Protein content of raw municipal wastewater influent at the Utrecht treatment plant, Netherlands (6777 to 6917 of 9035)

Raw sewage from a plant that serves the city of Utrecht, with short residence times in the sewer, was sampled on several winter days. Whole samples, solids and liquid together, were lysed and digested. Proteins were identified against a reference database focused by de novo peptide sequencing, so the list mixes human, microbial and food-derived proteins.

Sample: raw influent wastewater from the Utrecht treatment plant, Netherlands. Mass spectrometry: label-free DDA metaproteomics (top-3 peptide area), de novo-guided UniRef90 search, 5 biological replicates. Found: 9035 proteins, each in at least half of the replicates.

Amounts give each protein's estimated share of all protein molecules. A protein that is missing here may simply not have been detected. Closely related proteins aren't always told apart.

{"rank": 6777, "gene or accession": "A0A1C5SJV4", "name": "Sorbitol dehydrogenase", "organism": "", "abundance (ppm)": 5.5, "seen in": "5/5"}
{"rank": 6778, "gene or accession": "R7PB35", "name": "Multifunctional fusion protein", "organism": "", "abundance (ppm)": 5.5, "seen in": "5/5"}
{"rank": 6779, "gene or accession": "fusA", "name": "Elongation factor G", "organism": "Tolumonas auensis", "abundance (ppm)": 5.5, "seen in": "5/5"}
{"rank": 6780, "gene or accession": "UniRef100_UPI002A0A340B", "name": "elongation factor G", "organism": "", "abundance (ppm)": 5.5, "seen in": "5/5"}
{"rank": 6781, "gene or accession": "UniRef100_UPI002AA6B5E0", "name": "elongation factor G", "organism": "", "abundance (ppm)": 5.5, "seen in": "5/5"}
{"rank": 6782, "gene or accession": "rplF", "name": "50S ribosomal protein L6", "organism": "Arcobacter suis", "abundance (ppm)": 5.5, "seen in": "5/5"}
{"rank": 6783, "gene or accession": "rplJ", "name": "Large ribosomal subunit protein uL10", "organism": "Acinetobacter populi", "abundance (ppm)": 5.5, "seen in": "4/5"}
{"rank": 6784, "gene or accession": "A0A7S5BZS9", "name": "IGH c1341_heavy_IGHV3-7_IGHD2-21_IGHJ5", "organism": "Homo sapiens", "abundance (ppm)": 5.5, "seen in": "5/5"}
{"rank": 6785, "gene or accession": "SAMN02745977_01535", "name": "OmpA-OmpF porin OOP family", "organism": "Brachymonas denitrificans", "abundance (ppm)": 5.5, "seen in": "5/5"}
{"rank": 6786, "gene or accession": "A0A1C5L4G9", "name": "Elongation factor G", "organism": "", "abundance (ppm)": 5.5, "seen in": "5/5"}
{"rank": 6787, "gene or accession": "rplE", "name": "Large ribosomal subunit protein uL5", "organism": "Faecalibacterium prausnitzii", "abundance (ppm)": 5.5, "seen in": "5/5"}
{"rank": 6788, "gene or accession": "rplP", "name": "Large ribosomal subunit protein uL16", "organism": "Elizabethkingia meningoseptica", "abundance (ppm)": 5.5, "seen in": "5/5"}
{"rank": 6789, "gene or accession": "fabG", "name": "3-ketoacyl-(Acyl-carrier-protein) reductase", "organism": "Hylemonella gracilis", "abundance (ppm)": 5.5, "seen in": "5/5"}
{"rank": 6790, "gene or accession": "R5EDU0", "name": "Large ribosomal subunit protein bL12", "organism": "", "abundance (ppm)": 5.5, "seen in": "4/5"}
{"rank": 6791, "gene or accession": "UniRef90_UPI002982B579", "name": "phasin family protein", "organism": "", "abundance (ppm)": 5.5, "seen in": "4/5"}
{"rank": 6792, "gene or accession": "UniRef90_UPI0025959AFF", "name": "peptide ABC transporter substrate-binding protein", "organism": "", "abundance (ppm)": 5.5, "seen in": "5/5"}
{"rank": 6793, "gene or accession": "A0A3S0SCA3", "name": "Carbapenem susceptibility porin CarO", "organism": "", "abundance (ppm)": 5.5, "seen in": "5/5"}
{"rank": 6794, "gene or accession": "N9LNE4", "name": "Porin domain-containing protein", "organism": "", "abundance (ppm)": 5.5, "seen in": "5/5"}
{"rank": 6795, "gene or accession": "UniRef90_UPI002B05D0A8", "name": "50S ribosomal protein L7/L12", "organism": "", "abundance (ppm)": 5.5, "seen in": "3/5"}
{"rank": 6796, "gene or accession": "UniRef90_UPI002A8EE753", "name": "galactose ABC transporter substrate-binding protein", "organism": "", "abundance (ppm)": 5.5, "seen in": "5/5"}
{"rank": 6797, "gene or accession": "UniRef90_UPI002A854B12", "name": "galactose ABC transporter substrate-binding protein", "organism": "", "abundance (ppm)": 5.5, "seen in": "5/5"}
{"rank": 6798, "gene or accession": "UniRef90_UPI000EC35DDE", "name": "porin", "organism": "", "abundance (ppm)": 5.5, "seen in": "5/5"}
{"rank": 6799, "gene or accession": "aceA", "name": "isocitrate lyase", "organism": "Caldibacillus thermoamylovorans", "abundance (ppm)": 5.4, "seen in": "4/5"}
{"rank": 6800, "gene or accession": "UniRef90_UPI00266B7630", "name": "S-layer homology domain-containing protein", "organism": "", "abundance (ppm)": 5.4, "seen in": "5/5"}
{"rank": 6801, "gene or accession": "etfA", "name": "Electron transfer flavoprotein FAD-binding domain protein", "organism": "Faecalibacterium cf.", "abundance (ppm)": 5.4, "seen in": "4/5"}
{"rank": 6802, "gene or accession": "UniRef90_UPI00262258EF", "name": "outer membrane protein transport protein", "organism": "", "abundance (ppm)": 5.4, "seen in": "5/5"}
{"rank": 6803, "gene or accession": "rpsD", "name": "Small ribosomal subunit protein uS4", "organism": "Bifidobacterium longum", "abundance (ppm)": 5.4, "seen in": "5/5"}
{"rank": 6804, "gene or accession": "A0A943URB9", "name": "Aminopeptidase", "organism": "", "abundance (ppm)": 5.4, "seen in": "5/5"}
{"rank": 6805, "gene or accession": "A0A367GC07", "name": "PTS glucose transporter subunit IIBC", "organism": "", "abundance (ppm)": 5.4, "seen in": "5/5"}
{"rank": 6806, "gene or accession": "acnB", "name": "Aconitate hydratase B", "organism": "Laribacter hongkongensis", "abundance (ppm)": 5.4, "seen in": "4/5"}
{"rank": 6807, "gene or accession": "U2B1I6", "name": "Aconitate hydratase B", "organism": "", "abundance (ppm)": 5.4, "seen in": "4/5"}
{"rank": 6808, "gene or accession": "fusA", "name": "Elongation factor G", "organism": "Paenibacillus psychroresistens", "abundance (ppm)": 5.4, "seen in": "5/5"}
{"rank": 6809, "gene or accession": "UniRef100_UPI00164A4A5E", "name": "hypothetical protein", "organism": "", "abundance (ppm)": 5.4, "seen in": "5/5"}
{"rank": 6810, "gene or accession": "rpoA", "name": "DNA-directed RNA polymerase subunit alpha", "organism": "Arcobacter nitrofigilis", "abundance (ppm)": 5.4, "seen in": "5/5"}
{"rank": 6811, "gene or accession": "FE240_05020", "name": "Carbohydrate porin", "organism": "Aeromonas simiae", "abundance (ppm)": 5.4, "seen in": "5/5"}
{"rank": 6812, "gene or accession": "rpsD", "name": "Small ribosomal subunit protein uS4", "organism": "Azoarcus sp.", "abundance (ppm)": 5.4, "seen in": "5/5"}
{"rank": 6813, "gene or accession": "A0A1Q9K6S1", "name": "Glycerol kinase", "organism": "", "abundance (ppm)": 5.4, "seen in": "5/5"}
{"rank": 6814, "gene or accession": "UniRef90_UPI001FD13F4D", "name": "flagellin", "organism": "", "abundance (ppm)": 5.4, "seen in": "5/5"}
{"rank": 6815, "gene or accession": "A0A6N7STS1", "name": "Pyruvate phosphate dikinase", "organism": "", "abundance (ppm)": 5.4, "seen in": "4/5"}
{"rank": 6816, "gene or accession": "IGK@", "name": "IGK@ protein", "organism": "Homo sapiens", "abundance (ppm)": 5.4, "seen in": "5/5"}
{"rank": 6817, "gene or accession": "CELA3B", "name": "Peptidase S1 domain-containing protein", "organism": "Gallus gallus", "abundance (ppm)": 5.4, "seen in": "5/5"}
{"rank": 6818, "gene or accession": "rplD", "name": "Large ribosomal subunit protein uL4", "organism": "Comamonas denitrificans", "abundance (ppm)": 5.4, "seen in": "5/5"}
{"rank": 6819, "gene or accession": "UniRef90_UPI001FB28397", "name": "LON peptidase substrate-binding domain-containing protein", "organism": "", "abundance (ppm)": 5.4, "seen in": "5/5"}
{"rank": 6820, "gene or accession": "A0A1C6E8M3", "name": "Small ribosomal subunit protein uS9", "organism": "", "abundance (ppm)": 5.4, "seen in": "5/5"}
{"rank": 6821, "gene or accession": "rpmA", "name": "Large ribosomal subunit protein bL27", "organism": "Psychrobacter piscatorii", "abundance (ppm)": 5.4, "seen in": "5/5"}
{"rank": 6822, "gene or accession": "LPB137_11170", "name": "CoA ester lyase", "organism": "Poseidonibacter parvus", "abundance (ppm)": 5.4, "seen in": "5/5"}
{"rank": 6823, "gene or accession": "EG359_16030", "name": "Outer membrane receptor proteins mostly Fe transport", "organism": "Chryseobacterium joostei", "abundance (ppm)": 5.4, "seen in": "4/5"}
{"rank": 6824, "gene or accession": "UniRef90_UPI00289F4D6E", "name": "pullulanase", "organism": "", "abundance (ppm)": 5.4, "seen in": "5/5"}
{"rank": 6825, "gene or accession": "UniRef90_UPI0028B1D8A5", "name": "pullulanase-associated domain-containing protein", "organism": "", "abundance (ppm)": 5.4, "seen in": "5/5"}
{"rank": 6826, "gene or accession": "A0A2W6U3G6", "name": "Chaperone protein DnaK", "organism": "", "abundance (ppm)": 5.4, "seen in": "5/5"}
{"rank": 6827, "gene or accession": "A0A3F3K0A2", "name": "60 kDa chaperonin", "organism": "", "abundance (ppm)": 5.4, "seen in": "5/5"}
{"rank": 6828, "gene or accession": "JEQ12_007510", "name": "Ig-like domain-containing protein", "organism": "Ovis aries", "abundance (ppm)": 5.4, "seen in": "5/5"}
{"rank": 6829, "gene or accession": "LOC123408950", "name": "Cupin type-1 domain-containing protein", "organism": "Hordeum vulgare", "abundance (ppm)": 5.4, "seen in": "4/5"}
{"rank": 6830, "gene or accession": "IAA55_07085", "name": "NAD(P)-binding domain-containing protein", "organism": "Candidatus Pullilachnospira gallistercoris", "abundance (ppm)": 5.4, "seen in": "5/5"}
{"rank": 6831, "gene or accession": "A0A2P8KF64", "name": "Succinate--CoA ligase", "organism": "", "abundance (ppm)": 5.4, "seen in": "5/5"}
{"rank": 6832, "gene or accession": "UniRef90_UPI00023762F0", "name": "hypothetical protein", "organism": "", "abundance (ppm)": 5.3, "seen in": "5/5"}
{"rank": 6833, "gene or accession": "A0A7X6PRK5", "name": "60 kDa chaperonin", "organism": "", "abundance (ppm)": 5.3, "seen in": "5/5"}
{"rank": 6834, "gene or accession": "UniRef90_UPI00241E8F4A", "name": "TCP-1/cpn60 chaperonin family protein", "organism": "", "abundance (ppm)": 5.3, "seen in": "5/5"}
{"rank": 6835, "gene or accession": "UniRef90_UPI00047C1D05", "name": "chemotaxis protein CheW", "organism": "", "abundance (ppm)": 5.3, "seen in": "5/5"}
{"rank": 6836, "gene or accession": "cheV", "name": "Chemotaxis protein CheV", "organism": "Arcobacter ellisii", "abundance (ppm)": 5.3, "seen in": "5/5"}
{"rank": 6837, "gene or accession": "CEW83_19225", "name": "Cytochrome c1", "organism": "Parazoarcus communis", "abundance (ppm)": 5.3, "seen in": "5/5"}
{"rank": 6838, "gene or accession": "lamB", "name": "Maltoporin", "organism": "Atlantibacter subterraneus", "abundance (ppm)": 5.3, "seen in": "5/5"}
{"rank": 6839, "gene or accession": "UniRef90_UPI0025D896C1", "name": "BT_3928 family protein", "organism": "", "abundance (ppm)": 5.3, "seen in": "5/5"}
{"rank": 6840, "gene or accession": "UniRef90_UPI0025EBDC24", "name": "50S ribosomal protein L16", "organism": "", "abundance (ppm)": 5.3, "seen in": "5/5"}
{"rank": 6841, "gene or accession": "rplP", "name": "Large ribosomal subunit protein uL16", "organism": "Ruminococcus albus", "abundance (ppm)": 5.3, "seen in": "5/5"}
{"rank": 6842, "gene or accession": "UniRef90_UPI00156DB136", "name": "phosphopyruvate hydratase", "organism": "", "abundance (ppm)": 5.3, "seen in": "5/5"}
{"rank": 6843, "gene or accession": "E2562_036744", "name": "Cupin type-1 domain-containing protein", "organism": "Oryza meyeriana", "abundance (ppm)": 5.3, "seen in": "4/5"}
{"rank": 6844, "gene or accession": "sucD", "name": "Succinate--CoA ligase", "organism": "Extensimonas vulgaris", "abundance (ppm)": 5.3, "seen in": "5/5"}
{"rank": 6845, "gene or accession": "UniRef90_UPI000829774D", "name": "phosphopyruvate hydratase", "organism": "", "abundance (ppm)": 5.3, "seen in": "5/5"}
{"rank": 6846, "gene or accession": "UniRef100_UPI00240A657F", "name": "malate dehydrogenase", "organism": "", "abundance (ppm)": 5.3, "seen in": "5/5"}
{"rank": 6847, "gene or accession": "mdh", "name": "Malate dehydrogenase", "organism": "Bacteroides graminisolvens", "abundance (ppm)": 5.3, "seen in": "5/5"}
{"rank": 6848, "gene or accession": "R5AQU3", "name": "Phosphoenolpyruvate carboxykinase (ATP)", "organism": "", "abundance (ppm)": 5.3, "seen in": "4/5"}
{"rank": 6849, "gene or accession": "A0A847CAS0", "name": "Glyceraldehyde-3-phosphate dehydrogenase", "organism": "", "abundance (ppm)": 5.3, "seen in": "5/5"}
{"rank": 6850, "gene or accession": "UniRef90_UPI001BCCAD5B", "name": "triose-phosphate isomerase", "organism": "", "abundance (ppm)": 5.3, "seen in": "5/5"}
{"rank": 6851, "gene or accession": "A0A374TGM6", "name": "TonB-dependent receptor", "organism": "", "abundance (ppm)": 5.3, "seen in": "5/5"}
{"rank": 6852, "gene or accession": "glnA", "name": "Glutamine synthetase", "organism": "Halarcobacter anaerophilus", "abundance (ppm)": 5.3, "seen in": "5/5"}
{"rank": 6853, "gene or accession": "dapD", "name": "2,3,4,5-tetrahydropyridine-2,6-dicarboxylate N-succinyltransferase", "organism": "Acinetobacter baylyi", "abundance (ppm)": 5.3, "seen in": "4/5"}
{"rank": 6854, "gene or accession": "rpoA", "name": "DNA-directed RNA polymerase subunit alpha", "organism": "Polaromonas naphthalenivorans", "abundance (ppm)": 5.3, "seen in": "4/5"}
{"rank": 6855, "gene or accession": "rpoA", "name": "DNA-directed RNA polymerase subunit alpha", "organism": "Limnohabitans planktonicus", "abundance (ppm)": 5.3, "seen in": "4/5"}
{"rank": 6856, "gene or accession": "A0A0P0MD01", "name": "DNA-directed RNA polymerase subunit alpha", "organism": "", "abundance (ppm)": 5.3, "seen in": "4/5"}
{"rank": 6857, "gene or accession": "A0A0P0LIG6", "name": "DNA-directed RNA polymerase subunit alpha", "organism": "", "abundance (ppm)": 5.3, "seen in": "4/5"}
{"rank": 6858, "gene or accession": "A0A920F188", "name": "Elongation factor Tu", "organism": "", "abundance (ppm)": 5.3, "seen in": "5/5"}
{"rank": 6859, "gene or accession": "UniRef90_UPI00048AF75E", "name": "translational GTPase TypA", "organism": "", "abundance (ppm)": 5.3, "seen in": "4/5"}
{"rank": 6860, "gene or accession": "A0A373CXR8", "name": "Cell wall-binding protein", "organism": "", "abundance (ppm)": 5.3, "seen in": "5/5"}
{"rank": 6861, "gene or accession": "A0A5Q3HHR1", "name": "sn-glycerol-3-phosphate ABC transporter ATP-binding protein UgpC", "organism": "", "abundance (ppm)": 5.3, "seen in": "5/5"}
{"rank": 6862, "gene or accession": "A0A0F0E8E2", "name": "Nitrous-oxide reductase", "organism": "", "abundance (ppm)": 5.3, "seen in": "5/5"}
{"rank": 6863, "gene or accession": "FDK22_07350", "name": "Redoxin domain-containing protein", "organism": "Arcobacter arenosus", "abundance (ppm)": 5.3, "seen in": "5/5"}
{"rank": 6864, "gene or accession": "F966_00922", "name": "Outer membrane protein omp38", "organism": "Acinetobacter higginsii", "abundance (ppm)": 5.3, "seen in": "5/5"}
{"rank": 6865, "gene or accession": "fklB_2", "name": "Peptidyl-prolyl cis-trans isomerase", "organism": "Prevotella heparinolytica", "abundance (ppm)": 5.3, "seen in": "5/5"}
{"rank": 6866, "gene or accession": "rplB", "name": "Large ribosomal subunit protein uL2", "organism": "Roseburia faecis", "abundance (ppm)": 5.3, "seen in": "5/5"}
{"rank": 6867, "gene or accession": "nosZ", "name": "Sec-dependent nitrous-oxide reductase", "organism": "Ginsengibacter hankyongi", "abundance (ppm)": 5.2, "seen in": "5/5"}
{"rank": 6868, "gene or accession": "NGX11_01835", "name": "Major outer membrane protein", "organism": "Aliarcobacter cryaerophilus", "abundance (ppm)": 5.2, "seen in": "5/5"}
{"rank": 6869, "gene or accession": "A0A2G2G5B5", "name": "Phosphoribosylformylglycinamidine synthase subunit PurL", "organism": "", "abundance (ppm)": 5.2, "seen in": "5/5"}
{"rank": 6870, "gene or accession": "pgi", "name": "Glucose-6-phosphate isomerase", "organism": "Cloacibacterium normanense", "abundance (ppm)": 5.2, "seen in": "5/5"}
{"rank": 6871, "gene or accession": "A0A9D9WF44", "name": "Ribosome-binding ATPase YchF", "organism": "", "abundance (ppm)": 5.2, "seen in": "5/5"}
{"rank": 6872, "gene or accession": "ychF", "name": "Ribosome-binding ATPase YchF", "organism": "Kingella denitrificans", "abundance (ppm)": 5.2, "seen in": "5/5"}
{"rank": 6873, "gene or accession": "ychF", "name": "Ribosome-binding ATPase YchF", "organism": "Plesiomonas shigelloides", "abundance (ppm)": 5.2, "seen in": "5/5"}
{"rank": 6874, "gene or accession": "ychF", "name": "Ribosome-binding ATPase YchF", "organism": "Aquella oligotrophica", "abundance (ppm)": 5.2, "seen in": "5/5"}
{"rank": 6875, "gene or accession": "ychF", "name": "Ribosome-binding ATPase YchF", "organism": "Mycetohabitans rhizoxinica", "abundance (ppm)": 5.2, "seen in": "5/5"}
{"rank": 6876, "gene or accession": "A0A6M4C9W1", "name": "Ribosome-binding ATPase YchF", "organism": "", "abundance (ppm)": 5.2, "seen in": "5/5"}
{"rank": 6877, "gene or accession": "A0A660N2Y9", "name": "Redox-regulated ATPase YchF", "organism": "", "abundance (ppm)": 5.2, "seen in": "5/5"}
{"rank": 6878, "gene or accession": "A0A4Q0ZJ90", "name": "succinate dehydrogenase", "organism": "", "abundance (ppm)": 5.2, "seen in": "5/5"}
{"rank": 6879, "gene or accession": "A0A1U7E9Y8", "name": "Enolase", "organism": "", "abundance (ppm)": 5.2, "seen in": "5/5"}
{"rank": 6880, "gene or accession": "hag_2", "name": "Flagellin", "organism": "Agathobacter rectalis", "abundance (ppm)": 5.2, "seen in": "5/5"}
{"rank": 6881, "gene or accession": "UniRef90_UPI00261CE4B1", "name": "phosphopyruvate hydratase", "organism": "", "abundance (ppm)": 5.2, "seen in": "4/5"}
{"rank": 6882, "gene or accession": "ompC", "name": "Outer membrane porin protein C", "organism": "Escherichia coli", "abundance (ppm)": 5.2, "seen in": "5/5"}
{"rank": 6883, "gene or accession": "A0A1C5WRW2", "name": "Acyl-CoA dehydrogenase", "organism": "", "abundance (ppm)": 5.2, "seen in": "5/5"}
{"rank": 6884, "gene or accession": "A0A1C5Y9S8", "name": "Flagellin", "organism": "", "abundance (ppm)": 5.2, "seen in": "5/5"}
{"rank": 6885, "gene or accession": "A0A290ZMH1", "name": "Acyl-CoA dehydrogenase", "organism": "", "abundance (ppm)": 5.2, "seen in": "5/5"}
{"rank": 6886, "gene or accession": "rpmE", "name": "Large ribosomal subunit protein bL31", "organism": "Aliarcobacter butzleri", "abundance (ppm)": 5.2, "seen in": "5/5"}
{"rank": 6887, "gene or accession": "pal_2", "name": "Peptidoglycan-associated protein", "organism": "Kluyvera cryocrescens", "abundance (ppm)": 5.2, "seen in": "5/5"}
{"rank": 6888, "gene or accession": "pnp", "name": "Polyribonucleotide nucleotidyltransferase", "organism": "Aliarcobacter cibarius", "abundance (ppm)": 5.2, "seen in": "5/5"}
{"rank": 6889, "gene or accession": "CK820_G0014442", "name": "PRSS3 isoform 2", "organism": "Pan troglodytes", "abundance (ppm)": 5.2, "seen in": "5/5"}
{"rank": 6890, "gene or accession": "CP963_05915", "name": "Peroxiredoxin", "organism": "Arcobacter cloacae", "abundance (ppm)": 5.2, "seen in": "5/5"}
{"rank": 6891, "gene or accession": "AAQM_0132", "name": "Peroxiredoxin", "organism": "Arcobacter aquimarinus", "abundance (ppm)": 5.2, "seen in": "5/5"}
{"rank": 6892, "gene or accession": "UniRef90_UPI00145C716F", "name": "TAT-dependent nitrous-oxide reductase", "organism": "", "abundance (ppm)": 5.2, "seen in": "5/5"}
{"rank": 6893, "gene or accession": "sucC", "name": "Succinate--CoA ligase", "organism": "Zoogloea oleivorans", "abundance (ppm)": 5.2, "seen in": "5/5"}
{"rank": 6894, "gene or accession": "HMPREF1201_01956", "name": "Extracellular solute-binding protein", "organism": "Mediterraneibacter gnavus", "abundance (ppm)": 5.2, "seen in": "5/5"}
{"rank": 6895, "gene or accession": "tsf", "name": "Elongation factor Ts", "organism": "Aureitalea marina", "abundance (ppm)": 5.1, "seen in": "5/5"}
{"rank": 6896, "gene or accession": "tsf", "name": "Elongation factor Ts", "organism": "Christiangramia forsetii", "abundance (ppm)": 5.1, "seen in": "5/5"}
{"rank": 6897, "gene or accession": "R6YNP3", "name": "Chaperonin GroEL", "organism": "", "abundance (ppm)": 5.1, "seen in": "5/5"}
{"rank": 6898, "gene or accession": "CRV06_07200", "name": "succinate dehydrogenase", "organism": "Halarcobacter anaerophilus", "abundance (ppm)": 5.1, "seen in": "5/5"}
{"rank": 6899, "gene or accession": "A0A1M4NEJ7", "name": "Cold shock protein 2", "organism": "", "abundance (ppm)": 5.1, "seen in": "5/5"}
{"rank": 6900, "gene or accession": "A0A1C5N5E7", "name": "Predicted ATPase/kinase involved in NAD metabolism", "organism": "", "abundance (ppm)": 5.1, "seen in": "5/5"}
{"rank": 6901, "gene or accession": "UniRef100_UPI000D34D49B", "name": "peptidylprolyl isomerase", "organism": "", "abundance (ppm)": 5.1, "seen in": "5/5"}
{"rank": 6902, "gene or accession": "UniRef100_UPI0021BB8A92", "name": "peptidylprolyl isomerase", "organism": "", "abundance (ppm)": 5.1, "seen in": "5/5"}
{"rank": 6903, "gene or accession": "UniRef90_UPI0021CAF7F9", "name": "trigger factor", "organism": "", "abundance (ppm)": 5.1, "seen in": "4/5"}
{"rank": 6904, "gene or accession": "tig", "name": "Trigger factor", "organism": "Paenalkalicoccus suaedae", "abundance (ppm)": 5.1, "seen in": "4/5"}
{"rank": 6905, "gene or accession": "UniRef90_UPI0023F68BCF", "name": "phosphoenolpyruvate carboxykinase (ATP)", "organism": "", "abundance (ppm)": 5.1, "seen in": "4/5"}
{"rank": 6906, "gene or accession": "LPB137_12275", "name": "Peroxidase", "organism": "Poseidonibacter parvus", "abundance (ppm)": 5.1, "seen in": "4/5"}
{"rank": 6907, "gene or accession": "A0A0U3NI25", "name": "Large ribosomal subunit protein bL27", "organism": "", "abundance (ppm)": 5.1, "seen in": "5/5"}
{"rank": 6908, "gene or accession": "L5N6K2", "name": "Large ribosomal subunit protein bL27", "organism": "", "abundance (ppm)": 5.1, "seen in": "5/5"}
{"rank": 6909, "gene or accession": "gap", "name": "Glyceraldehyde-3-phosphate dehydrogenase", "organism": "Bacillus methanolicus", "abundance (ppm)": 5.1, "seen in": "5/5"}
{"rank": 6910, "gene or accession": "A0A851I7V3", "name": "ABC transporter substrate-binding protein", "organism": "", "abundance (ppm)": 5.1, "seen in": "5/5"}
{"rank": 6911, "gene or accession": "Os07g0216700", "name": "17kDa alpha-amylase/trypsin inhibitor 2", "organism": "Oryza sativa", "abundance (ppm)": 5.1, "seen in": "5/5"}
{"rank": 6912, "gene or accession": "A0A0E0Q5N0", "name": "Bifunctional inhibitor/plant lipid transfer protein/seed storage helical domain-containing protein", "organism": "Oryza rufipogon", "abundance (ppm)": 5.1, "seen in": "5/5"}
{"rank": 6913, "gene or accession": "UniRef90_UPI0025AA321E", "name": "Fab region of heavy chain from K202.B bispecific antibody", "organism": "", "abundance (ppm)": 5.1, "seen in": "5/5"}
{"rank": 6914, "gene or accession": "UniRef90_UPI000939FA21", "name": "myosin-7-like", "organism": "", "abundance (ppm)": 5.1, "seen in": "5/5"}
{"rank": 6915, "gene or accession": "A0A7U9SG83", "name": "Large ribosomal subunit protein bL12", "organism": "", "abundance (ppm)": 5.1, "seen in": "5/5"}
{"rank": 6916, "gene or accession": "UniRef100_UPI00266CD672", "name": "GGGtGRT protein", "organism": "", "abundance (ppm)": 5.1, "seen in": "5/5"}
{"rank": 6917, "gene or accession": "P02854", "name": "Provicilin", "organism": "Pisum sativum", "abundance (ppm)": 5.1, "seen in": "5/5"}